== Chlordecone (5 µM, 24 h) versus vehicle in differentiated human HepaRG cells ==

Chlordecone (Kepone) is a persistent organochlorine insecticide linked to liver, nervous system and reproductive toxicity. Differentiated HepaRG hepatocyte-like cells were exposed to 5 µM chlordecone or to the DMSO solvent alone for 24 h.

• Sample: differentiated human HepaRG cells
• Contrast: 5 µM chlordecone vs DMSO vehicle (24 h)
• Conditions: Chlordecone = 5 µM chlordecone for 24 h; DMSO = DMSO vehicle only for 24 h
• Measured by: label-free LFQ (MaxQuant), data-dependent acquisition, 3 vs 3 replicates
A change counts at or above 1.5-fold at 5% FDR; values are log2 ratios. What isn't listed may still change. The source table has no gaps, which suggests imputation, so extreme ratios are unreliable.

Of 1825 proteins tested, 3 were higher and 10 lower in “Chlordecone” than in “DMSO”.

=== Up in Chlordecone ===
Gene	Description	Log2 fold change	Replicates agreeing
PPIH	Peptidyl-prolyl cis-trans isomerase H	+2.3	3/3
CYP51A1	Lanosterol 14-alpha demethylase	+1.4	3/3
GCHFR	GTP cyclohydrolase 1 feedback regulatory protein	+0.8	3/3

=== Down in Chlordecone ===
Gene	Name	Log2 fold change	Replicates agreeing
SEPTIN7	Septin-7	-1.5	3/3
SEPTIN9	Septin-9	-1.3	3/3
SCD	Stearoyl-CoA desaturase	-1.2	3/3
SEPTIN2	Septin-2	-0.9	3/3
CD44	CD44 antigen	-0.8	3/3
DPP4	Dipeptidyl peptidase 4	-0.8	3/3
EIF4A1	Eukaryotic initiation factor 4A-I	-0.7	3/3
SEPTIN11	Septin-11	-0.7	3/3
PPM1A	Protein phosphatase 1A	-0.6	3/3
RHOA	Transforming protein RhoA	-0.6	3/3

Four septins (SEPTIN2, SEPTIN7, SEPTIN9, SEPTIN11) are lower with chlordecone. Septins are GTP-binding cytoskeletal filament proteins. Lanosterol 14-alpha demethylase (CYP51A1), a cholesterol synthesis enzyme, is higher, whereas stearoyl-CoA desaturase (SCD) is lower.